## Znf8 – Zinc finger protein 8 in Mus musculus

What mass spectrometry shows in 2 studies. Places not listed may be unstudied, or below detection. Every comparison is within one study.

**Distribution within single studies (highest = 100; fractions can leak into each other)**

  fractions of neural stem cells: nucleus 100, whole 34, cytosol 21

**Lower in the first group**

  Mov10l1 conditional knockout vs littermate control — testes of adult mice — quantified only in Control (n=5)

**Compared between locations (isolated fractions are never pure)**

  nucleus vs whole cell input — mouse neural stem cells — 2.9x higher (n=4)
  nucleus vs cytosol — mouse neural stem cells — 4.3x higher (n=4)